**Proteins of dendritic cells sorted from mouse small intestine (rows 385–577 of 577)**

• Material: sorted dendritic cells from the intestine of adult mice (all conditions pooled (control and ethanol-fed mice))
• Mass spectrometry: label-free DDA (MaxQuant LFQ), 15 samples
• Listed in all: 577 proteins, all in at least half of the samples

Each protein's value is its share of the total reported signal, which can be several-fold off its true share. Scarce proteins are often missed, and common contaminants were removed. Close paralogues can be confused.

| Gene | Protein name | Amount (%) |
| --- | --- | --- |
| Rtn4 | Reticulon-4 | 0.02 |
| Atox1 | Copper transport protein ATOX1 | 0.02 |
| Hnrnpa0 | Heterogeneous nuclear ribonucleoprotein A0 | 0.02 |
| Col1a1 | Collagen alpha-1(I) chain | 0.02 |
| Mif | Macrophage migration inhibitory factor | 0.02 |
| Tufm | Elongation factor Tu, mitochondrial | 0.02 |
| Park7 | Parkinson disease protein 7 homolog | 0.02 |
| Rpl28 | Large ribosomal subunit protein eL28 | 0.02 |
| Rab8b | Ras-related protein Rab-8B | 0.02 |
| Cox7a2 | Cytochrome c oxidase subunit 7A2, mitochondrial | 0.02 |
| Atic | Bifunctional purine biosynthesis protein ATIC | 0.02 |
| Manf | Mesencephalic astrocyte-derived neurotrophic factor | 0.02 |
| Gpi | Glucose-6-phosphate isomerase | 0.019 |
| Pld4 | 5'-3' exonuclease PLD4 | 0.019 |
| Rpl8 | Large ribosomal subunit protein uL2 | 0.019 |
| Lgals3bp | Galectin-3-binding protein | 0.019 |
| Psme2 | Proteasome activator complex subunit 2 | 0.019 |
| Rps3a | Small ribosomal subunit protein eS1 | 0.019 |
| Suclg2 | Succinate--CoA ligase [GDP-forming] subunit beta, mitochondrial | 0.019 |
| G3bp1 | Ras GTPase-activating protein-binding protein 1 | 0.019 |
| Lgals1 | Galectin-1 | 0.019 |
| Atp5f1d | ATP synthase F(1) complex subunit delta, mitochondrial | 0.018 |
| Stt3a | Dolichyl-diphosphooligosaccharide--protein glycosyltransferase subunit STT3A | 0.018 |
| Immt | MICOS complex subunit Mic60 | 0.018 |
| Coro1b | Coronin-1B | 0.018 |
| Hprt1 | Hypoxanthine-guanine phosphoribosyltransferase | 0.018 |
| Ctsd | Cathepsin D | 0.018 |
| Psmb1 | Proteasome subunit beta type-1 | 0.018 |
| Cox6c | Cytochrome c oxidase subunit 6C | 0.018 |
| Hcls1 | Hematopoietic lineage cell-specific protein | 0.018 |
| Naaa | N-acylethanolamine-hydrolyzing acid amidase | 0.018 |
| Rpl19 | Large ribosomal subunit protein eL19 | 0.018 |
| Slc25a3 | Solute carrier family 25 member 3 | 0.017 |
| Psma1 | Proteasome subunit alpha type-1 | 0.017 |
| Man2b1 | Lysosomal alpha-mannosidase | 0.017 |
| Eif4a3 | Eukaryotic initiation factor 4A-III | 0.017 |
| Dhx9 | ATP-dependent RNA helicase A | 0.017 |
| Marcks | Myristoylated alanine-rich C-kinase substrate | 0.017 |
| Uqcrb | Cytochrome b-c1 complex subunit 7 | 0.017 |
| Rpl7a | Large ribosomal subunit protein eL8 | 0.017 |
| Ethe1 | Persulfide dioxygenase ETHE1, mitochondrial | 0.017 |
| Rbmxl1/Rbmx | RNA binding motif protein, X-linked-like-1 | 0.017 |
| Rpl5 | Large ribosomal subunit protein uL18 | 0.017 |
| Ndufs3 | NADH dehydrogenase [ubiquinone] iron-sulfur protein 3, mitochondrial | 0.017 |
| Alyref/Alyref2 | THO complex subunit 4 | 0.017 |
| Tagln | Transgelin | 0.016 |
| Hadhb | Trifunctional enzyme subunit beta, mitochondrial | 0.016 |
| Snx5 | Sorting nexin-5 | 0.016 |
| Atp2a2 | Sarcoplasmic/endoplasmic reticulum calcium ATPase 2 | 0.016 |
| Sri | Sorcin | 0.016 |
| Rbm3 | RNA-binding protein 3 | 0.016 |
| Pafah1b3 | Platelet-activating factor acetylhydrolase IB subunit alpha1 | 0.016 |
| Aldob | Fructose-bisphosphate aldolase B | 0.016 |
| Acads | Short-chain specific acyl-CoA dehydrogenase, mitochondrial | 0.016 |
| Sumo2/Sumo3 | Small ubiquitin-related modifier 2 | 0.016 |
| Blvrb | Flavin reductase (NADPH) | 0.015 |
| Ehd1 | EH domain-containing protein 1 | 0.015 |
| Cct5 | T-complex protein 1 subunit epsilon | 0.015 |
| Rps26 | Small ribosomal subunit protein eS26 | 0.015 |
| Cndp2 | Cytosolic non-specific dipeptidase | 0.015 |
| Acadm | Medium-chain specific acyl-CoA dehydrogenase, mitochondrial | 0.015 |
| Ctsb | Cathepsin B | 0.014 |
| Sptan1 | Spectrin alpha chain, non-erythrocytic 1 | 0.014 |
| Prkcsh | Glucosidase 2 subunit beta | 0.014 |
| Ctsz | Cathepsin Z | 0.014 |
| Srsf1 | Serine/arginine-rich splicing factor 1 | 0.014 |
| Ugdh | UDP-glucose 6-dehydrogenase | 0.014 |
| Acly | ATP-citrate synthase | 0.014 |
| Tmed9 | Transmembrane emp24 domain-containing protein 9 | 0.014 |
| Acaa1a/Acaa1b | 3-ketoacyl-CoA thiolase A, peroxisomal | 0.014 |
| Vasp | Vasodilator-stimulated phosphoprotein | 0.014 |
| Prpf19 | Pre-mRNA-processing factor 19 | 0.013 |
| Sdhb | Succinate dehydrogenase [ubiquinone] iron-sulfur subunit, mitochondrial | 0.013 |
| Psmd7 | 26S proteasome non-ATPase regulatory subunit 7 | 0.013 |
| Cct7 | T-complex protein 1 subunit eta | 0.013 |
| Arl8b/Arl8a | ADP-ribosylation factor-like protein 8B | 0.013 |
| Uqcrh | Cytochrome b-c1 complex subunit 6, mitochondrial | 0.013 |
| Aldh18a1 | Delta-1-pyrroline-5-carboxylate synthase | 0.013 |
| Ndufv2 | NADH dehydrogenase [ubiquinone] flavoprotein 2, mitochondrial | 0.013 |
| Copg1 | Coatomer subunit gamma-1 | 0.013 |
| Pafah1b2 | Platelet-activating factor acetylhydrolase IB subunit alpha2 | 0.013 |
| Rps17 | Small ribosomal subunit protein eS17 | 0.013 |
| Col6a1 | Collagen alpha-1(VI) chain | 0.013 |
| Tapbp | Tapasin | 0.013 |
| Cct4 | T-complex protein 1 subunit delta | 0.013 |
| Hspa4 | Heat shock 70 kDa protein 4 | 0.013 |
| Tm9sf2 | Transmembrane 9 superfamily member 2 | 0.013 |
| Stip1 | Stress-induced-phosphoprotein 1 | 0.013 |
| Basp1 | Brain acid soluble protein 1 | 0.012 |
| Elavl1 | ELAV-like protein 1 | 0.012 |
| Flna | Filamin-A | 0.012 |
| Sars1 | Serine--tRNA ligase, cytoplasmic | 0.012 |
| Tspan8 | Tetraspanin-8 | 0.012 |
| Lamp1 | Lysosome-associated membrane glycoprotein 1 | 0.012 |
| Mpeg1 | Macrophage-expressed gene 1 protein | 0.012 |
| Hnrnpul2 | Heterogeneous nuclear ribonucleoprotein U-like protein 2 | 0.012 |
| Dbnl | Drebrin-like protein | 0.012 |
| Btf3 | Transcription factor BTF3 | 0.012 |
| Atp5pb | ATP synthase peripheral stalk subunit b, mitochondrial | 0.012 |
| Gnai2 | Guanine nucleotide-binding protein G(i) subunit alpha-2 | 0.011 |
| Cat | Catalase | 0.011 |
| Calu | Calumenin | 0.011 |
| Nono | Non-POU domain-containing octamer-binding protein | 0.011 |
| Ppt1 | Palmitoyl-protein thioesterase 1 | 0.011 |
| Cct8 | T-complex protein 1 subunit theta | 0.011 |
| Sdha | Succinate dehydrogenase [ubiquinone] flavoprotein subunit, mitochondrial | 0.011 |
| Ehd2 | EH domain-containing protein 2 | 0.011 |
| Tardbp | TAR DNA-binding protein 43 | 0.011 |
| Dync1h1 | Cytoplasmic dynein 1 heavy chain 1 | 0.011 |
| Cd74 | H-2 class II histocompatibility antigen gamma chain | 0.01 |
| Vapa | Vesicle-associated membrane protein-associated protein A | 0.01 |
| Igkc | Immunoglobulin kappa constant | 0.01 |
| Rpl26 | Large ribosomal subunit protein uL24 | 0.01 |
| H2-D1/H2-L | H-2 class I histocompatibility antigen, D-B alpha chain | 0.01 |
| Uggt1 | UDP-glucose:glycoprotein glucosyltransferase 1 | 0.0099 |
| Ogdh | 2-oxoglutarate dehydrogenase complex component E1 | 0.0098 |
| Snd1 | Staphylococcal nuclease domain-containing protein 1 | 0.0098 |
| Psmd11 | 26S proteasome non-ATPase regulatory subunit 11 | 0.0098 |
| Rps27/Rps27l | Small ribosomal subunit protein eS27 | 0.0095 |
| Ak3 | GTP:AMP phosphotransferase AK3, mitochondrial | 0.0094 |
| Sh3bp1 | SH3 domain-binding protein 1 | 0.0094 |
| Lasp1 | LIM and SH3 domain protein 1 | 0.0094 |
| Otub1 | Ubiquitin thioesterase OTUB1 | 0.0093 |
| Gmfb | Glia maturation factor beta | 0.0093 |
| Srsf5 | Serine/arginine-rich splicing factor 5 | 0.0093 |
| Lsm8 | U6 snRNA-associated Sm-like protein LSm8 | 0.0092 |
| Vil1 | Villin-1 | 0.0092 |
| Nucb2 | Nucleobindin-2 | 0.0091 |
| Lbr | Delta(14)-sterol reductase LBR | 0.009 |
| Stx7 | Syntaxin-7 | 0.009 |
| Ugt1a7/Ugt1a9/Ugt1a6/… | UDP-glucuronosyltransferase 1A7 | 0.009 |
| Rpl21 | Large ribosomal subunit protein eL21 | 0.0088 |
| Hp1bp3 | Heterochromatin protein 1-binding protein 3 | 0.0088 |
| B2m | Beta-2-microglobulin | 0.0088 |
| Atp6v1a | V-type proton ATPase catalytic subunit A | 0.0086 |
| Pa2g4 | Proliferation-associated protein 2G4 | 0.0082 |
| Atp5pf | ATP synthase peripheral stalk subunit F6, mitochondrial | 0.0082 |
| Cpa1 | Carboxypeptidase A1 | 0.008 |
| Hexb | Beta-hexosaminidase subunit beta | 0.0079 |
| Cct6a | T-complex protein 1 subunit zeta | 0.0079 |
| Alox15 | Polyunsaturated fatty acid lipoxygenase ALOX15 | 0.0078 |
| S100a11 | Protein S100-A11 | 0.0077 |
| Amy2a5 | Pancreatic alpha-amylase 2a5 | 0.0077 |
| Nucb1 | Nucleobindin-1 | 0.0076 |
| Gfpt1 | Glutamine--fructose-6-phosphate aminotransferase [isomerizing] 1 | 0.0076 |
| Fabp5 | Fatty acid-binding protein 5 | 0.0073 |
| Wdfy4 | WD repeat- and FYVE domain-containing protein 4 | 0.0073 |
| Psma6 | Proteasome subunit alpha type-6 | 0.0072 |
| Aldh1a1 | Aldehyde dehydrogenase 1A1 | 0.0072 |
| Rpl35 | Large ribosomal subunit protein uL29 | 0.0071 |
| Fbl | rRNA 2'-O-methyltransferase fibrillarin | 0.0071 |
| Rpl32 | Large ribosomal subunit protein eL32 | 0.007 |
| Eci1 | Enoyl-CoA delta isomerase 1, mitochondrial | 0.0069 |
| Sec61b | Protein transport protein Sec61 subunit beta | 0.0068 |
| Snrpd2 | Small nuclear ribonucleoprotein Sm D2 | 0.0066 |
| Rcc1 | Regulator of chromosome condensation | 0.0065 |
| Usp5 | Ubiquitin carboxyl-terminal hydrolase 5 | 0.0063 |
| Sec61a1/Sec61a2 | Protein transport protein Sec61 subunit alpha isoform 1 | 0.0063 |
| H2-K1/H2-D1 | H-2 class I histocompatibility antigen, K-B alpha chain | 0.0063 |
| Fasn | Fatty acid synthase | 0.0061 |
| Ctnna1 | Catenin alpha-1 | 0.006 |
| Atp5f1c | ATP synthase F(1) complex subunit gamma, mitochondrial | 0.0058 |
| Mapre1 | Microtubule-associated protein RP/EB family member 1 | 0.0056 |
| Rps11 | Small ribosomal subunit protein uS17 | 0.0056 |
| Tcp1 | T-complex protein 1 subunit alpha | 0.0056 |
| Psma3 | Proteasome subunit alpha type-3 | 0.0054 |
| Hexa | Beta-hexosaminidase subunit alpha | 0.0054 |
| Ndufs1 | NADH-ubiquinone oxidoreductase 75 kDa subunit, mitochondrial | 0.0052 |
| Ptpn6 | Tyrosine-protein phosphatase non-receptor type 6 | 0.0048 |
| Snx1 | Sorting nexin-1 | 0.0048 |
| Acsf2 | Medium-chain acyl-CoA ligase ACSF2, mitochondrial | 0.0046 |
| Sf1 | Splicing factor 1 | 0.0045 |
| Acadvl | Very long-chain specific acyl-CoA dehydrogenase, mitochondrial | 0.0045 |
| Adk | Adenosine kinase | 0.0041 |
| Hsd17b4 | Peroxisomal multifunctional enzyme type 2 | 0.0041 |
| Sod2 | Superoxide dismutase [Mn], mitochondrial | 0.0041 |
| Psmb9 | Proteasome subunit beta type-9 | 0.004 |
| Ewsr1 | RNA-binding protein EWS | 0.0038 |
| Akr1c13 | Aldo-keto reductase family 1 member C13 | 0.0037 |
| Col6a2 | Collagen alpha-2(VI) chain | 0.0036 |
| Nars1 | Asparagine--tRNA ligase, cytoplasmic | 0.0035 |
| Clta | Clathrin light chain A | 0.0034 |
| Dctn2 | Dynactin subunit 2 | 0.0031 |
| Psmc2 | 26S proteasome regulatory subunit 7 | 0.0031 |
| Eif3c | Eukaryotic translation initiation factor 3 subunit C | 0.0031 |
| Eif3a | Eukaryotic translation initiation factor 3 subunit A | 0.003 |
| Col1a2 | Collagen alpha-2(I) chain | 0.0029 |
| Snu13 | NHP2-like protein 1 | 0.0027 |
| Sh3bgrl | Adapter Sh3bgrl | 0.0023 |
| Hdlbp | Vigilin | 0.0022 |
| Fkbp1a | Peptidyl-prolyl cis-trans isomerase FKBP1A | 0.0022 |
| Rps6ka1 | Ribosomal protein S6 kinase alpha-1 | 0.0019 |
| Pdha1 | Pyruvate dehydrogenase E1 component subunit alpha, somatic form, mitochondrial | 0.0015 |